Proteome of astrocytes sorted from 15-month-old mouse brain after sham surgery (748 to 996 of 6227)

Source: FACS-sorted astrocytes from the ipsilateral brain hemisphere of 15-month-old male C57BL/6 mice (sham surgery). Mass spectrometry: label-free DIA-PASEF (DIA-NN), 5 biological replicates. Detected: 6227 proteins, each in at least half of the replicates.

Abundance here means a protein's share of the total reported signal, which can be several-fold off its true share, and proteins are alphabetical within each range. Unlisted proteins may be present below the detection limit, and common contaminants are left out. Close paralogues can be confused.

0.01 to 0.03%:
Aass
Acad10
Acat3
Acin1
Acly
Acp1
Acsl3
Actl6a
Actr2
Actr3
Acyp1
Acyp2
Adh5
Agl
Agpat3
Ahcy
Aifm1
Ak2
Akr7a2
Ank2
Anxa2
Anxa6
Arpc2
Arpc4
B3gat3
Bcl2l13
Bcr
Blmh
Bub3
Calb2
Cand1
Cap2
Capn2
Caprin1
Ccdc90b
Cct2
Cct3
Cct6a
Cd81
Cdc42
Cfl2
Chchd6
Chmp4b
Clasp2
Clic4
Cmpk1
Cntfr
Coa3
Coq9
Cox7a1
Cpt2
Crip1
Crocc2
Cryz
Cryzl2
Csnk2a1
Cstb
Cstf2
Ctbp1
Ctsb
Cyb5r3
Dad1
Dbt
Ddb1
Dhrs7
Dnaja2
Dnajb6
Dnm1
Dsp
Dtna
Dusp3
Echdc1
Eif4a3
Elob
Emc8
Enah
Endod1
Ephx2
Eps15l1
Ermn
Erp29
Fads1
Fah
Fahd1
Fahd2a
Fam3c
Farp1
Flna
Fnta
Ftl1
Fubp1
Fubp3
Fxn
G6pdx
Gatad2b
Gatm
Get3
Glg1
Glrx5
Gphn
Gpld1
Gpm6b
Gyg1
H1-5
Hbb-bs
Hdgf
Hint2
Hmgn2
Hsd11b1
Hsd17b11
Hsdl2
Hspb1
Hsph1
Idh3g
Ilf2
Isy1
Itgb8
Kpna1
Kpna3
Lactb
Lamb2
Lamc1
Lonp1
Lypla1
Lzic
Macf1
Macrod1
Mag
Map1a
Mapre1
Mcee
Me1
Mecr
Micos13
Mlec
Mmab
Mog
Msn
Mta2
Mycbp
Mydgf
Myh9
Myl9
Nap1l1
Napg
Ncald
Ndufa11
Ndufa9
Ndufv3
Nedd8
Nme2
Nmt1
Nomo1
Npepps
Nsf
Ntrk2
Nudc
Nudt21
Nudt3
Nup133
Opa1
Otub1
Pabpn1
Pals2
Pcmt1
Pdcd5
Pdcd6ip
Pdk2
Pdlim5
Pdxk
Pfdn1
Pfdn6
Pfkp
Phf5a
Pitpna
Plec
Plpp3
Ppp3ca
Prkaca
Prkar2a
Prpf19
Psma4
Psmd13
Psmd14
Psmd4
Psme1
Ptbp2
Ptgr3
Ptms
Ptpn11
Rab31
Rab3c
Rad23b
Rala
Ranbp1
Rbbp4
Rdx
Reep5
Rmdn1
Rpl12
Rpl26
Rpl27a
Rprd1b
Rps13
Rps25
Rps28
Rps3
RTRAF
Ruvbl1
Ruvbl2
Sardh
Sarnp
Scrn1
Sec14l2
Septin4
Serpinh1
Sf3a3
Sf3b4
Sf3b6
Sfxn3
Shmt2
Slc25a12
Slc25a20
Snrnp200
Snrpd2
Snta1
Sri
Stmn2
Svip
Syn1
Tcp1
Tf
Them4
Timm10
Tmed9
Tmod2
Tmx3
Tpd52l2
Tpm4
Tpr
Trim2
Twf1
Txndc17
Txndc5
U2af2
Ube2i
Uqcrq
Vma22
Vsnl1